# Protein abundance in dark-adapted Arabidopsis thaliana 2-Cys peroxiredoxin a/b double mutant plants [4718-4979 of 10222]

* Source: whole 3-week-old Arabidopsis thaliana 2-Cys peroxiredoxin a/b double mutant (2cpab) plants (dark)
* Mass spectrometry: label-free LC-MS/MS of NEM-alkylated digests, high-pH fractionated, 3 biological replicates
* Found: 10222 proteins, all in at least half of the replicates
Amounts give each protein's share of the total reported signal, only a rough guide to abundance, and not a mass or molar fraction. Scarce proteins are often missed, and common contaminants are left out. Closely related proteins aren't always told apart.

Rank	Gene name	Protein name	Abundance (ppm)
4718	MGP4	UDP-D-xylose:L-fucose alpha-1,3-D-xylosyltransferase MGP4	18
4719	At2g15300	Leucine-rich repeat protein kinase family protein	18
4720	ADT4	Arogenate dehydratase 4, chloroplastic	18
4721	AT5G67150	Anthranilate N-hydroxycinnamoyl/benzoyltransferase-like protein	18
4722	ICR1	Interactor of constitutive active ROPs 1	18
4723	ACR3	ACT domain-containing protein ACR3	18
4724	VAMP714	Vesicle-associated membrane protein 714	18
4725	MBD2	Methyl-CpG-binding domain-containing protein 2	18
4726	At2g44970	Alpha/beta-Hydrolases superfamily protein	18
4727	PPC4-2	Probable protein phosphatase 2C 21	18
4728	At5g11700	Ephrin type-B receptor	18
4729	NUP93A	Nuclear pore complex protein NUP93A	18
4730	THO7B	THO complex subunit 7B	18
4731	PDV2	Plastid division protein PDV2	18
4732	AT2G15270	Expressed protein	18
4733	IQD14	IQ-domain 14	18
4734	At1g29040	50S ribosomal protein L34	18
4735	At5g15320	ATP synthase E chain	18
4736	THA2	Probable low-specificity L-threonine aldolase 2	18
4737	CMAL	AT5g10910/T30N20_180	18
4738	MCO15.9	Large ribosomal subunit protein uL30m	18
4739	HIPP43	Heavy metal-associated isoprenylated plant protein 43	18
4740	BZIP69	At1g06070	18
4741	AT3G05100	S-adenosyl-L-methionine-dependent methyltransferases superfamily protein	18
4742	At3g55020	Ypt/Rab-GAP domain of gyp1p superfamily protein	18
4743	At2g02510	NADH dehydrogenase [ubiquinone] 1 beta subcomplex subunit 3-A	18
4744	At4g19050	Putative disease resistance protein At4g19050	18
4745	THO5B	THO complex subunit 5B	18
4746	SAC3C	SAC3 family protein C	18
4747	PDIL1-5	Protein disulfide isomerase-like 1-5	18
4748	CALS6	Putative callose synthase 6	18
4749	AHL	3',5'-bisphosphate nucleotidase AHL	18
4750	At5g58480	Glucan endo-1,3-beta-glucosidase 9	18
4751	AT5G52420	Transmembrane protein	18
4752	ASA2	Anthranilate synthase alpha subunit 2, chloroplastic	18
4753	PFD1	Prefoldin subunit 1	18
4754	CML42	Calcium-binding protein CML42	18
4755	At2g32380	At2g32380	18
4756	MPA22.2	Maltase-glucoamylase, intestinal protein	18
4757	TPS7	Probable alpha,alpha-trehalose-phosphate synthase [UDP-forming] 7	18
4758	ORG4	OBP3-responsive protein 4 (ORG4)	18
4759	At5g19150	ATP-dependent (S)-NAD(P)H-hydrate dehydratase	18
4760	MEE6.12	At5g41050	18
4761	At5g65910	BSD domain-containing protein	18
4762	ChlADR2	NADPH-dependent aldehyde reductase 2, chloroplastic	18
4763	At1g22510	RING-type E3 ubiquitin transferase	18
4764	RLP26	Receptor like protein 26	18
4765	F17J6.9	cytokinin riboside 5'-monophosphate phosphoribohydrolase	18
4766	MSF3.7	Expressed protein	18
4767	ATOZI1	AT0ZI1 protein	18
4768	KPHMT2	3-methyl-2-oxobutanoate hydroxymethyltransferase 2, mitochondrial	18
4769	APO2	APO protein 2, chloroplastic	18
4770	PME68	Probable pectinesterase 68	18
4771	At5g23250	Succinate--CoA ligase [ADP-forming] subunit alpha-2, mitochondrial	18
4772	MBB18.19	Translation initiation factor eIF2B subunit delta	18
4773	TPS5	Alpha,alpha-trehalose-phosphate synthase [UDP-forming] 5	18
4774	At4g14360	Probable methyltransferase PMT3	18
4775	F22O6_150	Late embryogenesis abundant (LEA) hydroxyproline-rich glycoprotein family	18
4776	PPOX2	Pyridoxine/pyridoxamine 5'-phosphate oxidase 2	18
4777	XPO1	Protein EXPORTIN 1A	18
4778	At5g22020	At5g22020	18
4779	At5g59250	D-xylose-proton symporter-like 3, chloroplastic	18
4780	At3g18860	AT3g18860/MCB22_3	18
4781	GT-2	Trihelix transcription factor GT-2	18
4782	AT5G12940	Leucine-rich repeat (LRR) family protein	18
4783	At3g16200	DNA-directed RNA polymerase subunit beta	18
4784	GFA2	Chaperone protein dnaJ GFA2, mitochondrial	18
4785	VLN5	Villin-5	18
4786	At2g47690	NADH dehydrogenase [ubiquinone] iron-sulfur protein 5-A	18
4787	XBCP3	At1g09850	18
4788	At3g22210	At3g22210	18
4789	TOM2A	Tobamovirus multiplication protein 2A	18
4790	ABA2	Xanthoxin dehydrogenase	18
4791	CYP57	Peptidyl-prolyl cis-trans isomerase CYP57	18
4792	RLP23	Receptor like protein 23	18
4793	At3g63000	NPL4-like protein 1	18
4794	BZIP29	bZIP transcription factor 29	18
4795	KIWI	SsDNA-binding transcriptional regulator	18
4796	At1g01390	Glycosyltransferase	18
4797	SS4	Probable starch synthase 4, chloroplastic/amyloplastic	18
4798	LSF2	Phosphoglucan phosphatase LSF2, chloroplastic	18
4799	At4g31210	DNA topoisomerase	18
4800	At3g11800	Expp1 protein	18
4801	SEC13B	Protein transport protein SEC13 homolog B	18
4802	PMRT15	Protein arginine N-methyltransferase 1.5	18
4803	LIG4	DNA ligase 4	18
4804	SHH2	Protein SAWADEE HOMEODOMAIN HOMOLOG 2	18
4805	At3g13224	RNA-binding (RRM/RBD/RNP motifs) family protein	18
4806	At3g08620	KH domain-containing protein At3g08620	18
4807	PKP3	Plastidial pyruvate kinase 3, chloroplastic	18
4808	At3g59350	Protein kinase superfamily protein	18
4809	T22K18.16	AT3g10020/T22K18_16	18
4810	ACA2	Calcium-transporting ATPase 2, plasma membrane-type	18
4811	At1g04800	At1g04800	18
4812	UMK2	Probable UMP-CMP kinase 2	18
4813	TOL4	TOM1-like protein 4	18
4814	FIS1A	Mitochondrial fission 1 protein A	18
4815	LUT2	Lycopene epsilon cyclase, chloroplastic	18
4816	LUC7B	AT5g17440/K3M16_10	18
4817	ABCC14	ABC transporter C family member 14	18
4818	At5g53045	At5g53043	18
4819	ECH	Golgi apparatus membrane protein-like protein ECHIDNA	18
4820	VPS11	Vacuolar protein-sorting-associated protein 11 homolog	18
4821	At4g29240	Extensin-like protein	18
4822	PMEPCRF	Pectinesterase	17
4823	TPR4	Topless-related protein 4	17
4824	LARP6A	La-related protein 6A	17
4825	At4g31360	Selenium binding protein	17
4826	AAC2	ADP,ATP carrier protein 2, mitochondrial	17
4827	PU1	Pullulanase 1, chloroplastic	17
4828	F18K10.11	F18K10.11 protein	17
4829	D2HGDH	D-2-hydroxyglutarate dehydrogenase, mitochondrial	17
4830	At1g24267	At1g24268	17
4831	At1g64430	Pentatricopeptide repeat (PPR) superfamily protein	17
4832	DPL1	Sphingosine-1-phosphate lyase	17
4833	At4g27740	Protein yippee-like At4g27740	17
4834	PP2A15	F-box protein PP2-A15	17
4835	FATA2	Oleoyl-acyl carrier protein thioesterase 2, chloroplastic	17
4836	FTIP4	FT-interacting protein 4	17
4837	TOM1	Tobamovirus multiplication protein 1	17
4838	At3g26950	At3g26950	17
4839	PBC1	Proteasome subunit beta type-3-A	17
4840	SEC23D	Protein transport protein SEC23 D	17
4841	NFD5	Small ribosomal subunit protein mS77 (rPPR2)	17
4842	DRMH1	Dormancy-associated protein homolog 1	17
4843	RRP6L2	Protein RRP6-like 2	17
4844	At5g55860	WEB family protein At5g55860	17
4845	CAR11	Protein C2-DOMAIN ABA-RELATED 11	17
4846	CK1	Probable choline kinase 1	17
4847	At3g50380	Vacuolar protein sorting-associated protein, putative (DUF1162)	17
4848	At2g32850	Protein kinase superfamily protein	17
4849	F3A4.70	At3g49990	17
4850	TFCE	Tubulin-folding cofactor E	17
4851	AT3G25940	DNA-directed RNA polymerase subunit	17
4852	TRM8B	tRNA (guanine(46)-N(7))-methyltransferase	17
4853	At3g16220	At3g16220	17
4854	At4g01210	Glycosyl transferase family 1 protein	17
4855	FTRA1	Ferredoxin-thioredoxin reductase subunit A1, chloroplastic	17
4856	At5g24165	At5g24165	17
4857	At3g03560	Death domain-containing protein	17
4858	NDP1	At5g02130	17
4859	At1g63830	PLAC8 family protein	17
4860	At2g25320	TRAF-like family protein	17
4861	TRZ4	ribonuclease Z	17
4862	RLPH2	Tyrosine-protein phosphatase RLPH2	17
4863	UPL3	E3 ubiquitin-protein ligase UPL3	17
4864	At4g30600	AT4g30600/F17I23_60	17
4865	GAUT11	Hexosyltransferase GAUT11	17
4866	At4g27870	Vacuolar iron transporter (VIT) family protein	17
4867	PKL	CHD3-type chromatin-remodeling factor PICKLE	17
4868	At3g60440	Phosphoglycerate mutase family protein	17
4869	ABCB9	p-glycoprotein 9	17
4870	HEB1	ARM repeat superfamily protein	17
4871	ABCB28	Non-intrinsic ABC protein 8	17
4872	EMB2813	DNA primase, large subunit family	17
4873	At2g32580	Transmembrane protein, putative (DUF1068)	17
4874	PSI1	Protein PSK SIMULATOR 1	17
4875	NOL	Chlorophyll(ide) b reductase NOL, chloroplastic	17
4876	At1g69460	Transmembrane emp24 domain-containing protein p24delta10	17
4877	At5g09995	Transmembrane protein	17
4878	AE7	Protein AE7	17
4879	At5g11500	Coiled-coil protein	17
4880	F10L8.3	At1g53120	17
4881	At2g23390	Acyl-CoA	17
4882	LARP1B	La-related protein 1B	17
4883	AT1G04290	F19P19.27 protein	17
4884	NSP1	Thiohydroximate-O-sulfate sulfur/sulfate-lyase (nitrile-forming) NSP1	17
4885	At3g51250	Senescence/dehydration-associated protein At3g51250	17
4886	RZ1B	Glycine-rich RNA-binding protein RZ1B	17
4887	CPK9	Calcium-dependent protein kinase 9	17
4888	ND1	NADH-ubiquinone oxidoreductase chain 1	17
4889	ELC	Protein ELC	17
4890	VPS35A	Vacuolar protein sorting-associated protein 35A	17
4891	EXL5	Protein EXORDIUM-like 5	17
4892	BRIX1-2	Ribosome biogenesis protein BRX1 homolog 2	17
4893	At4g10730	Protein kinase superfamily protein	17
4894	At4g13180	AT4g13180/F17N18_70	17
4895	YY1	Zinc finger transcription factor YY1	17
4896	At5g19420	Regulator of chromosome condensation (RCC1) family with FYVE zinc finger domain-containing protein	17
4897	IAA1	Auxin-responsive protein IAA1	17
4898	ABIL4	Protein ABIL4	17
4899	PAT24	Protein S-acyltransferase 24	17
4900	SECA2	Protein translocase subunit SECA2, chloroplastic	17
4901	At1g10860	Leucine-rich repeat protein kinase family protein	17
4902	At5g17070	Serine/threonine-protein phosphatase 4 regulatory subunit-like protein	17
4903	At1g65560	Zinc-binding dehydrogenase family protein	17
4904	CIPK12	CBL-interacting serine/threonine-protein kinase 12	17
4905	ENODL19	Early nodulin-like protein 19	17
4906	At5g13380	Auxin-responsive GH3 family protein	17
4907	PRP4	Proline-rich protein 4	17
4908	At1g62850	Class I peptide chain release factor	17
4909	MAP1A	Methionine aminopeptidase 1A	17
4910	SAT32	Interferon-related developmental regulator family protein / IFRD protein family	17
4911	OS9	Protein OS-9 homolog	17
4912	PER23	Peroxidase 23	17
4913	ALKBH9B	2-oxoglutarate (2OG) and Fe(II)-dependent oxygenase superfamily protein	17
4914	At1g50570	At1g50570	17
4915	At1g08530	Chitinase-like protein	17
4916	WAK1	Wall-associated receptor kinase 1	17
4917	At1g59960/F23H11.27	NAD(P)-linked oxidoreductase superfamily protein	17
4918	At5g16010	3-oxo-5-alpha-steroid 4-dehydrogenase family protein	17
4919	AED1	Aspartyl protease AED1	17
4920	F13I12.50	beta-glucosidase	17
4921	WDL2	Protein WVD2-like 2	17
4922	CCT6B	T-complex protein 1 subunit zeta 2	17
4923	PGL2	Probable 6-phosphogluconolactonase 2	17
4924	IRX10L	Probable beta-1,4-xylosyltransferase IRX10L	17
4925	At3g15710	signal peptidase I	17
4926	SAG13	Senescence-associated protein 13	17
4927	HIPP07	Heavy metal-associated isoprenylated plant protein 7	17
4928	ATDAD1	Dolichyl-diphosphooligosaccharide--protein glycosyltransferase subunit DAD1	17
4929	PIMT1	Protein-L-isoaspartate O-methyltransferase	17
4930	At3g42800	Protein BIG GRAIN 1-like C	17
4931	At5g01110	Tetratricopeptide repeat (TPR)-like superfamily protein	17
4932	ALT3	Acyl-acyl carrier protein thioesterase ATL3, chloroplastic	17
4933	EMB1968	ATPase family associated with various cellular activities (AAA)	17
4934	PAH1	Phosphatidate phosphatase PAH1	17
4935	QUA3	Probable pectin methyltransferase QUA3	17
4936	STL2P	SEC12-like protein 2	17
4937	GH3.15	Indole-3-acetic acid-amido synthetase GH3.15	17
4938	CKS1	Cyclin-dependent kinases regulatory subunit 1	17
4939	ZWI	Kinesin-like calmodulin-binding protein (ZWICHEL)	17
4940	At2g14835	Expressed protein	17
4941	At5g11730	At5g11730	17
4942	RDM1	Protein RDM1	17
4943	HO2	Heme oxygenase 2	17
4944	SWI3C	SWI/SNF complex subunit SWI3C	17
4945	CYP79F1	Dihomomethionine N-hydroxylase	17
4946	SBT1.2	Subtilisin-like protease SBT1.2	17
4947	At4g38040	Exostosin family protein	17
4948	At3g07680	Transmembrane emp24 domain-containing protein p24beta2	17
4949	TIO	Serine/threonine-protein kinase TIO	17
4950	TMN11	Transmembrane 9 superfamily member	17
4951	RH52	DEAD-box ATP-dependent RNA helicase 52	17
4952	T21F11.5	30S ribosomal protein S15, chloroplastic	17
4953	MIND1	Septum site-determining protein minD homolog, chloroplastic	17
4954	BGLU19	Beta-glucosidase 19	17
4955	At2g25740	Protein cereblon	17
4956	T8K14.19	At1g79390	17
4957	BG3	Probable glucan endo-1,3-beta-glucosidase BG3	17
4958	At4g25290	DNA photolyase	17
4959	At1g71810	Uncharacterized aarF domain-containing protein kinase At1g71810, chloroplastic	17
4960	At4g40020	Myosin heavy chain-related protein	17
4961	HSP70-4	Heat shock 70 kDa protein 4	17
4962	At1g26520	At1g26520	17
4963	COAE	Dephospho-CoA kinase	17
4964	FIS1B	Mitochondrial fission 1 protein B	17
4965	ICR3	Interactor of constitutive active ROPs 3	17
4966	EIF2A	Eukaryotic translation initiation factor 2 subunit alpha	17
4967	PAB1	Proteasome subunit alpha type-2-A	17
4968	EGC2	EG45-like domain containing protein 2	17
4969	UCRY	Cytochrome b-c1 complex subunit 10, mitochondrial	17
4970	GSTU1	Glutathione S-transferase U1	17
4971	At1g08750	Peptidase C13 family	17
4972	APP2	Aminopeptidase P2	17
4973	PDR2	Probable manganese-transporting ATPase PDR2	17
4974	AT1G22330	RNA-binding (RRM/RBD/RNP motifs) family protein	17
4975	WIP3	WPP domain interacting protein 3	17
4976	At1g17330	At1g17330	17
4977	PHF1	SEC12-like protein 1	17
4978	MXI10.2	Alpha/beta-Hydrolases superfamily protein	17
4979	AT4G02470	AAA-type ATPase family protein	17